Title: ogre (Innexin inx1), Drosophila melanogaster

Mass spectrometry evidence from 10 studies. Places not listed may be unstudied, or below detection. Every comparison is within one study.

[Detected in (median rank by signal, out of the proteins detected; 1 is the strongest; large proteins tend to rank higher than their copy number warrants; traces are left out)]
head; #680 of 4600 (4 studies, 220 to 1100)
prepupa; #1000 of 6900 (1 study)
female reproductive tract; #630 of 1700 (1 study)
whole body; #970 of 3100 (3 studies, 710 to 2100)
larva; #1900 of 5100 (2 studies, 800 to 3100)

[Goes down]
salm knockdown vs wild type, in indirect flight muscles of adult Drosophila melanogaster: 2.5x (n=2)

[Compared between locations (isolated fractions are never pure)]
jump muscle vs flight muscle, in Drosophila melanogaster: 1.7x lower (n=2)